== Targeted polar metabolites in untreated human BT-474 breast cancer cells (negative-ion HILIC) ==

BT-474 is a HER2-positive human breast cancer cell line. These cells were grown in RPMI-1640 with dialysed serum and given vehicle only for 24 h, as the control for a dimethylmalonate dose series. Washed cells were extracted with cold methanol, and a predefined panel of amino acids, organic acids, cofactors, vitamins and acyl-CoAs was measured by targeted LC-MS/MS.

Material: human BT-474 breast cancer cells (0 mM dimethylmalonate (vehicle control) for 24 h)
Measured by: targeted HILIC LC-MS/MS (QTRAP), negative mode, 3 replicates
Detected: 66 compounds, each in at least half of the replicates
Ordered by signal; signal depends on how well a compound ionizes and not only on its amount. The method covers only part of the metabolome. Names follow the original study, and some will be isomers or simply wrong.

Rank	Molecule
1	CAR 2:0
2	Glutamic acid
3	Alanine
4	Taurine
5	Malic acid
6	Methionine
7	Tyrosine
8	Aspartic acid
9	Isoleucine
10	Arginine
11	Glutamine
12	NAD+
13	Proline
14	Tryptophan
15	Leucine
16	Serine
17	Asparagine
18	Ornithine
19	Histidine
20	Glycine
21	2-Oxoglutaric acid
22	Valine
23	Pantothenic acid
24	Choline
25	Phenylalanine
26	Biotin
27	Pyridoxine
28	myo-Inositol
29	Nicotinamide
30	Fumaric acid
31	Glucose
32	Threonine
33	Lysine
34	Urea
35	Palmitic acid
36	Butyric acid
37	Pyruvic acid
38	Acetyl-CoA
39	Lactic acid
40	FAD
41	Coenzyme A
42	GSSG
43	Succinic acid
44	Palmitoleic acid
45	NADH
46	Cysteine
47	Butyryl-CoA
48	Citrulline
49	Cystine
50	Myristic acid
51	Ascorbic acid
52	Palmitoyl-CoA
53	Stearic acid
54	Folic acid
55	Uric acid
56	Oleoyl-CoA
57	Malonic acid
58	Palmitoleoyl-CoA
59	Oxaloacetic acid
60	Malonyl-CoA
61	Myristoyl-CoA
62	Propionyl-CoA
63	Succinyl-CoA
64	Cyanocobalamin
65	Lauroyl-CoA
66	Riboflavin

Acetylcarnitine, glutamate, alanine, taurine and malate give the strongest signals. Most acyl-CoA species, including malonyl-CoA and succinyl-CoA, sit near the bottom. This is a targeted panel, so the list covers only the metabolites chosen in advance, and signal strength also depends on how well each compound ionises.